# Mus musculus Acoxl, Acyl-coenzyme A oxidase-like protein

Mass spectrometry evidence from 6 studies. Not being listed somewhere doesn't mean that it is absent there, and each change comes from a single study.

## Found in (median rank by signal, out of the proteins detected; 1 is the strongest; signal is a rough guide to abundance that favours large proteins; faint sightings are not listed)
- alveolar type 2 cells | no. 1200 of 3700 (1 study)
- lung | no. 5100 of 9100 (3 studies, 4900 to 5900)

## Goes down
- whole lung of C57BL/6 mice | old (24 months) vs young (3 months) | quantified only in young (n=4)

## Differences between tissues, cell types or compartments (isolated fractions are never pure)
- Mus musculus nuclear extract | lung vs liver, ZT7 | quantified only in Lung ZT7 (n=3)
- Mus musculus nuclear extract | lung vs liver, ZT10 | quantified only in Lung ZT10 (n=3)